## PLEOSDRAFT_1114477, NTP_transf_9 domain-containing protein, Pleurotus ostreatus

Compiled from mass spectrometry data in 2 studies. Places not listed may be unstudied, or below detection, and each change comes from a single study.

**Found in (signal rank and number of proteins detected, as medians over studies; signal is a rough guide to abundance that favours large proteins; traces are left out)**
* cultured cells — #670 of 3500 (2 studies, 210 to 1100)

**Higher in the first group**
* xylose only vs glucose only as carbon source — Pleurotus ostreatus mycelium grown in submerged culture — 2.3× (n=2)
* 30% glucose/70% xylose vs glucose only as carbon source — Pleurotus ostreatus mycelium grown in submerged culture — 1.8× (n=2)